## C4B63_20g218 phosphopyruvate hydratase in Trypanosoma cruzi [A0A2V2VIP0]

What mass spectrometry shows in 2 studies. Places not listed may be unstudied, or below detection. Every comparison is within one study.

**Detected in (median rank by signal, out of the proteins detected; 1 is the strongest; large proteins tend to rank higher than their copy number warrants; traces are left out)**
  trypomastigotes — #1500 of 2300 (1 study)
  cultured cells — #1900 of 3200 (1 study)

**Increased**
  Trypanosoma cruzi Sylvio X10 metacyclic trypomastigotes purified from culture vs Trypanosoma cruzi Sylvio X10 epimastigotes from axenic culture | metacyclic trypomastigotes vs epimastigotes | 4.7-fold (n=4)
  Trypanosoma cruzi Sylvio X10 cell culture-derived trypomastigotes from infected H9-C2 cardiomyocyte cultures vs Trypanosoma cruzi Sylvio X10 epimastigotes from axenic culture | cell-derived trypomastigotes vs epimastigotes | 3.7-fold (n=4)